## Homo sapiens RPS20 (Small ribosomal subunit protein uS10) [P60866] (entries 1 to 258 of 1294)

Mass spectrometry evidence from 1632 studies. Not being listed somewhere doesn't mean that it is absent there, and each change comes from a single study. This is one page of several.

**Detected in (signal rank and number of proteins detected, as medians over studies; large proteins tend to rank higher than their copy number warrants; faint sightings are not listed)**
SK-MEL-147 cells: rank 30 of 8000 (1 study)
BLM cells: rank 35 of 7700 (1 study)
IMR-90 cells: rank 48 of 7500 (1 study)
cultured adipocytes: rank 47 of 6000 (1 study)
melanoma tumor: rank 33 of 2700 (1 study)
hESC-derived organoids: rank 57 of 7200 (1 study)
HMEC-1 cells: rank 47 of 3300 (1 study)
lymphoma cell lines: rank 79 of 9100 (1 study)
CD8+ CAR-T cells: rank 69 of 6400 (1 study)
BT40 cells: rank 63 of 4600 (1 study)
OV81.2 cells: rank 79 of 7200 (1 study)
KM12C cells: rank 80 of 6800 (1 study)
HEL cells: rank 73 of 5500 (1 study)
KM12SM cells: rank 83 of 6700 (1 study)
A549-ACE2 cells (Homo sapiens with Severe acute respiratory syndrome-related coronavirus): rank 77 of 5700 (1 study)
Flp-In T-REx 293 cells: rank 94 of 8300 (1 study)
SU-DIPGXIII cells: rank 53 of 2600 (1 study)
VL-17A cells: rank 82 of 6100 (1 study)
OPM-2 cells: rank 100 of 8100 (1 study)
LP-1 cells: rank 110 of 8100 (1 study)
143B cells: rank 80 of 4500 (1 study)
MFM223 and MDA-MB-231 cells: rank 100 of 6900 (1 study)
rectal cancer: rank 80 of 4000 (1 study)
A375R cells: rank 96 of 5600 (1 study)
QBI-293 cells: rank 110 of 7000 (1 study)
limbal epithelial stem cells: rank 86 of 4100 (1 study)
mobilized peripheral blood CD34+ cells: rank 130 of 8300 (1 study)
teratoma: rank 82 of 3400 (1 study)
Flp-In 293 cells: rank 120 of 7700 (1 study)
HEK293 Flp-In cells: rank 130 of 8400 (1 study)
1321N1 cells: rank 150 of 11000 (1 study)
leukemic stem/progenitor cells: rank 130 of 7800 (1 study)
microglia: rank 130 of 7200 (1 study)
blastocyst: rank 120 of 5800 (1 study)
oral squamous cell carcinoma: rank 100 of 4600 (1 study)
SK-N-BE(2)-C cells: rank 110 of 4700 (1 study)
HD-MB03 cells: rank 100 of 4300 (2 studies, 92 to 110)
HT-1080 cells: rank 110 of 5000 (5 studies, 32 to 320)
CD4+ CAR-T cells: rank 110 of 5100 (1 study)
iPSC-derived midbrain progenitor cells: rank 130 of 6700 (1 study)
AC16 cells: rank 130 of 6500 (2 studies, 120 to 140)
brain endothelial cells: rank 160 of 8500 (1 study)
Huh7 xenograft tumor (Homo sapiens with Mus musculus): rank 110 of 4400 (1 study)
H460 cells: rank 120 of 4800 (2 studies, 83 to 160)
kidney endothelial cells: rank 160 of 8500 (1 study)
lung adenocarcinoma cells: rank 140 of 5600 (3 studies, 70 to 150)
HFF-1 cells: rank 120 of 4700 (4 studies, 48 to 370)
skin organoid epidermis: rank 160 of 7100 (1 study)
stratum corneum: rank 110 of 3500 (1 study)
SW480 cells: rank 150 of 6500 (9 studies, middle half 92 to 210)
pheochromocytoma cells: rank 110 of 3600 (1 study)
AGS cells: rank 140 of 5300 (3 studies, 140 to 160)
brain organoids (Homo sapiens with Oropouche virus): rank 140 of 5200 (1 study)
stem cell-derived islets: rank 130 of 4700 (1 study)
SU.86.86 cells: rank 170 of 7900 (1 study)
OV231 cells: rank 160 of 7200 (1 study)
T-REx-293 cells: rank 170 of 7100 (2 studies, 90 to 240)
ChiPS4 cells: rank 120 of 3900 (1 study)
hematopoietic stem cells: rank 120 of 3500 (1 study)
liver sinusoidal endothelial cells: rank 160 of 6800 (1 study)
bone marrow: rank 120 of 3800 (2 studies, 100 to 150)
OCI-AML3 cells: rank 130 of 4300 (3 studies, 60 to 300)
iPSC-derived myoblasts: rank 150 of 5700 (1 study)
MV4-11 cells: rank 160 of 6300 (6 studies, 34 to 360)
SW1463 cells: rank 190 of 8600 (1 study)
iPSC-derived cardiac cells: rank 170 of 6800 (1 study)
KGN cells: rank 130 of 4100 (3 studies, 120 to 320)
H1975 cells: rank 110 of 3000 (1 study)
A431 cells: rank 160 of 6200 (4 studies, 50 to 200)
prostate cancer organoids: rank 170 of 7100 (1 study)
HEK293T cells (Homo sapiens with Severe acute respiratory syndrome coronavirus 2): rank 150 of 5200 (1 study)
HPNE cells: rank 150 of 4900 (1 study)
liver endothelial cells: rank 200 of 8400 (1 study)
Jurkat cells: rank 160 of 5600 (19 studies, middle half 68 to 330)
HK-2 cells: rank 140 of 4600 (2 studies, 110 to 180)
MUTZ-3 cells: rank 140 of 4200 (1 study)
ACH-3P cells: rank 110 of 2600 (1 study)
OCI cells: rank 120 of 2900 (1 study)
exocrine pancreas: rank 170 of 5800 (2 studies, 150 to 180)
BE(2)-C cells: rank 160 of 5400 (2 studies, 150 to 170)
lung endothelial cells: rank 200 of 8500 (1 study)
head and neck squamous cell carcinoma tumor: rank 210 of 9200 (1 study)
HFF-1 cells (Homo sapiens with Monkeypox virus): rank 120 of 3000 (1 study)
LPS141 cells: rank 180 of 6600 (1 study)
MD55A3 cells: rank 200 of 7700 (1 study)
MOLM-13 cells: rank 160 of 4800 (4 studies, 84 to 300)
gingival epithelial cells: rank 76 of 1100 (1 study)
LN-18 cells: rank 110 of 2300 (1 study)
Ramos cells: rank 150 of 4500 (5 studies, 52 to 300)
blood outgrowth endothelial cells: rank 210 of 8300 (1 study)
K562 cells: rank 180 of 5900 (24 studies, middle half 130 to 560)
HMy2.C1R cells: rank 210 of 7700 (1 study)
iPSC-derived skeletal muscle cells: rank 80 of 1200 (1 study)
OMM2.5 cells: rank 140 of 3400 (1 study)
HT-29 cells: rank 200 of 7100 (6 studies, 96 to 1500)
colon cancer cells: rank 190 of 6100 (1 study)
LS180 cells: rank 250 of 11000 (1 study)
neurons: rank 180 of 5800 (1 study)
amniotic fluid cells: rank 120 of 2700 (1 study)
NCI-H1650 cells: rank 140 of 3300 (1 study)
trophectoderm-like cells: rank 220 of 8600 (1 study)
SiHa cells (Homo sapiens with Human papillomavirus type 16): rank 150 of 3900 (1 study)
ERα-CALUX cells: rank 170 of 4700 (1 study)
SK-N-BE(2) cells: rank 200 of 6600 (2 studies, 51 to 350)
HAP1 cells: rank 210 of 7000 (12 studies, middle half 170 to 690)
imBMEP-A cells: rank 150 of 3500 (1 study)
LS174T cells: rank 170 of 4700 (2 studies, 140 to 200)
hepatic stellate cells: rank 200 of 6400 (1 study)
SK-HEP-1 cells: rank 150 of 3600 (1 study)
induced pluripotent stem cells: rank 210 of 7000 (20 studies, middle half 120 to 340)
HEK293A cells: rank 170 of 4400 (1 study)
cultured cancer cells: rank 230 of 8300 (1 study)
H4 cells: rank 180 of 5100 (1 study)
BEAS-2B cells: rank 180 of 5100 (2 studies, 130 to 240)
pluripotent stem cells: rank 190 of 5600 (1 study)
pelvis: rank 190 of 5400 (1 study)
NT2 cells: rank 200 of 6100 (2 studies, 140 to 270)
HUVEC: rank 200 of 6000 (7 studies, 68 to 910)
Huh-7 Lunet cells: rank 130 of 2700 (1 study)
RCC4 cells: rank 210 of 6300 (1 study)
bone marrow reticulocytes: rank 110 of 1700 (1 study)
MEG-01 cells: rank 220 of 7300 (2 studies, 200 to 250)
RD cells: rank 230 of 7700 (2 studies, 160 to 300)
H1944 cells: rank 140 of 2700 (1 study)
telencephalic organoids: rank 200 of 5900 (1 study)
C3A cells: rank 160 of 3400 (1 study)
MM6 cells: rank 200 of 5900 (1 study)
double-positive cells: rank 200 of 5800 (1 study)
tumor pericytes: rank 200 of 5600 (1 study)
SK-MEL-2 cells: rank 220 of 6600 (1 study)
H1299 cells: rank 230 of 7300 (3 studies, 51 to 300)
NCI-H23 cells: rank 200 of 5400 (2 studies, 130 to 270)
glioma stem cells: rank 230 of 7000 (3 studies, 230 to 290)
cardiac endothelial cells: rank 250 of 8400 (1 study)
HEK293 cells: rank 210 of 5500 (51 studies, middle half 150 to 300)
melanoma: rank 240 of 7300 (3 studies, 92 to 690)
EA.hy926 cells: rank 250 of 7900 (2 studies, 130 to 360)
AML cells: rank 210 of 5800 (4 studies, 71 to 3000)
NT2-D1 cells: rank 200 of 4800 (1 study)
hTERT RPE-1 cells: rank 240 of 7100 (3 studies, 83 to 870)
OVCAR-3 cells: rank 240 of 7300 (3 studies, 190 to 290)
CD34+ hematopoietic stem/progenitor cells: rank 240 of 7000 (1 study)
RKO cells: rank 200 of 5200 (9 studies, middle half 160 to 250)
pancreas: rank 170 of 3600 (6 studies, 95 to 680)
NCI-H1975 cells: rank 210 of 5500 (2 studies, 56 to 370)
H9 embryonic stem cells: rank 190 of 4600 (1 study)
gingival fibroblasts (Homo sapiens with Human alphaherpesvirus 1): rank 210 of 5200 (1 study)
dermal fibroblasts: rank 210 of 5300 (10 studies, middle half 180 to 290)
H4 neuroglioma cells: rank 170 of 3500 (1 study)
astrocytes: rank 180 of 4000 (3 studies, 160 to 980)
SW620 cells: rank 210 of 5000 (6 studies, 60 to 380)
LGG275 astrocytoma cells: rank 210 of 5300 (1 study)
brain microvascular endothelial cells: rank 210 of 4900 (5 studies, 170 to 220)
cytotrophoblast progenitor cells: rank 160 of 2900 (1 study)
Purkinje cells: rank 170 of 3400 (1 study)
neural progenitor cells: rank 240 of 6500 (4 studies, 48 to 300)
RPE1 cells: rank 160 of 3000 (5 studies, 110 to 260)
maternal-fetal contact region: rank 110 of 1200 (1 study)
OCI-AML2 cells: rank 220 of 5200 (2 studies, 130 to 310)
T cells: rank 190 of 3700 (7 studies, 61 to 530)
A375 cells: rank 230 of 5600 (16 studies, middle half 160 to 270)
AML blasts: rank 240 of 5800 (2 studies, 56 to 420)
IMR-32 cells: rank 180 of 3200 (1 study)
NCI-H2030 cells: rank 230 of 5600 (2 studies, 210 to 260)
HepG2 cells: rank 240 of 5700 (22 studies, middle half 160 to 520)
induced neurons: rank 240 of 5900 (5 studies, 200 to 1000)
SK-MEL-28 cells: rank 260 of 7000 (2 studies, 220 to 300)
differentiated neurons: rank 180 of 3200 (1 study)
lung microvascular endothelial cells: rank 210 of 4600 (1 study)
KG-1 cells: rank 250 of 6000 (1 study)
PLB-985 cells: rank 250 of 5900 (1 study)
DLD-1 cells: rank 200 of 3800 (9 studies, middle half 160 to 260)
EBC-1 cells: rank 230 of 5000 (2 studies, 73 to 380)
intermediate monocytes: rank 210 of 4100 (1 study)
A549-ACE2 cells (Homo sapiens with Severe acute respiratory syndrome coronavirus 2): rank 250 of 5700 (3 studies, 75 to 2000)
MIA PaCa-2 cells: rank 240 of 5100 (13 studies, middle half 180 to 400)
PSN1 cells: rank 310 of 8900 (1 study)
menstrual blood-derived mesenchymal stem cells: rank 120 of 1300 (1 study)
A549-ACE2 cells: rank 250 of 5700 (3 studies, 76 to 1900)
esophageal epithelium: rank 170 of 2500 (1 study)
22Rv1 cells: rank 240 of 5100 (9 studies, middle half 200 to 340)
A549 cells: rank 260 of 6200 (31 studies, middle half 180 to 470)
HFE cells: rank 140 of 1700 (1 study)
T24 cells: rank 220 of 4400 (4 studies, 110 to 1800)
SKOV3-IP1 cells: rank 270 of 6300 (1 study)
adipose-derived stem cells: rank 190 of 3100 (1 study)
PC-3 cells: rank 270 of 6400 (9 studies, middle half 240 to 290)
Huh7 cells: rank 270 of 6500 (14 studies, middle half 170 to 430)
brainstem organoids: rank 190 of 3000 (1 study)
SD-1 cells: rank 260 of 5700 (1 study)
OECM-1 cells: rank 280 of 6700 (1 study)
differentiated neural progenitor cells: rank 260 of 5900 (1 study)
Mono-Mac-6 cells: rank 260 of 6000 (1 study)
HUVEC-CS cells: rank 260 of 5900 (1 study)
meningioma: rank 160 of 2100 (1 study)
MDA-MB-415 cells: rank 220 of 4000 (1 study)
pelvis bone marrow: rank 260 of 5500 (1 study)
patient-derived tumoroids: rank 280 of 6600 (1 study)
RPTEC/TERT1 cells: rank 200 of 3300 (2 studies, 160 to 250)
EOL-1 cells: rank 270 of 5900 (1 study)
induced hepatocytes: rank 270 of 5900 (1 study)
kidney organoids: rank 220 of 3800 (2 studies, 130 to 310)
U-87 MG cells: rank 260 of 5200 (4 studies, 170 to 430)
cardiac organoids: rank 260 of 5200 (2 studies, 170 to 350)
PC-3 and PC-3M cells: rank 180 of 2600 (1 study)
EGI-1 cells: rank 280 of 5800 (1 study)
2102Ep cells: rank 200 of 3200 (1 study)
intrahepatic cholangiocarcinoma cell lines: rank 190 of 2700 (1 study)
endothelial colony forming cells: rank 330 of 8300 (1 study)
MM.1S cells: rank 270 of 5600 (8 studies, middle half 200 to 480)
neuroepithelial stem cells: rank 210 of 3200 (1 study)
HCT-15 cells: rank 280 of 5900 (2 studies, 190 to 370)
SW48 cells: rank 210 of 3400 (1 study)
AMO-1 cells: rank 230 of 3900 (2 studies)
ovarian tumor: rank 310 of 7300 (3 studies, 170 to 550)
gastric cancer cell lines: rank 320 of 7500 (1 study)
mesenchymal stem cells: rank 260 of 4800 (4 studies, 170 to 660)
DKFZ-BT40 cells: rank 280 of 5600 (1 study)
U937 cells: rank 270 of 5400 (6 studies, 92 to 1100)
Panc-1 cells: rank 280 of 5600 (8 studies, middle half 200 to 350)
Burkitt lymphoma tumor: rank 260 of 4900 (1 study)
SK-BR-3 cells: rank 280 of 5600 (3 studies, 150 to 2200)
OVCAR-8 cells: rank 290 of 6000 (3 studies, 200 to 2300)
OE33 cells: rank 250 of 4600 (2 studies, 140 to 370)
SH-SY5Y cells: rank 320 of 7100 (16 studies, middle half 200 to 990)
PNT1A cells: rank 280 of 5300 (1 study)
KYSE-270 cells: rank 340 of 8300 (1 study)
bone marrow mesenchymal progenitor cells: rank 220 of 3500 (1 study)
NLF cells: rank 230 of 3600 (1 study)
HFE145 cells: rank 190 of 2400 (1 study)
HEL92.1.7 cells: rank 300 of 5800 (1 study)
A431/CCKBR cells: rank 230 of 3500 (1 study)
A549 cells (Homo sapiens with Influenza A virus): rank 330 of 7100 (4 studies, 110 to 550)
HL-60 cells: rank 260 of 4600 (6 studies, 87 to 1400)
MOLT-16 cells: rank 230 of 3400 (1 study)
bronchial epithelial cells (Homo sapiens with Severe acute respiratory syndrome coronavirus 2): rank 290 of 5400 (1 study)
bronchial epithelial cells: rank 240 of 3700 (3 studies, 240 to 280)
MNT-1 cells: rank 300 of 5800 (2 studies, 250 to 350)
A2780 cells: rank 310 of 6100 (4 studies, 92 to 550)
HEK293T cells: rank 280 of 5100 (48 studies, middle half 160 to 490)
iPSC-derived podocytes: rank 230 of 3400 (1 study)
THP-1 cells (Homo sapiens with Mycobacterium marinum): rank 220 of 3100 (1 study)
NUGC cells: rank 190 of 2200 (1 study)
spinal cord: rank 110 of 820 (1 study)
THP-1 cells: rank 270 of 4400 (20 studies, middle half 180 to 380)
MKN cells: rank 190 of 2200 (1 study)
LS1034 cells: rank 360 of 7900 (1 study)
A1847 cells: rank 270 of 4400 (1 study)
bronchial epithelial cells (Homo sapiens with Severe acute respiratory syndrome-related coronavirus): rank 300 of 5400 (1 study)
ME-1 cells: rank 310 of 5800 (1 study)
umbilical vein endothelial cells: rank 260 of 4100 (6 studies, 120 to 330)
MCF10A cells: rank 240 of 3400 (11 studies, middle half 150 to 280)
HPAF-II cells: rank 250 of 3800 (2 studies, 210 to 290)
NBL-S cells: rank 260 of 3900 (1 study)
SQ20B cells: rank 230 of 3200 (1 study)
cerebellar cortex: rank 120 of 790 (1 study)
Merkel cell carcinoma xenograft tumor (Homo sapiens with Mus musculus): rank 430 of 11000 (1 study)
293T cells: rank 300 of 5400 (2 studies, 240 to 360)